XTH1 (Probable xyloglucan endotransglucosylase/hydrolase 1) in Solanum lycopersicum [Q40144]

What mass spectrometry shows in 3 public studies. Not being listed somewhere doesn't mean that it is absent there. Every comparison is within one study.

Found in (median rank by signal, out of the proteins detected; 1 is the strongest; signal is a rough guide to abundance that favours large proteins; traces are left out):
• leaf	#840 of 2100 (1 study)

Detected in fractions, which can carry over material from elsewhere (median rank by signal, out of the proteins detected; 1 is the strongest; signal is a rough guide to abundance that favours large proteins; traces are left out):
• leaf, apoplast	#82 of 520 (1 study)
• phloem exudate	#430 of 1900 (1 study)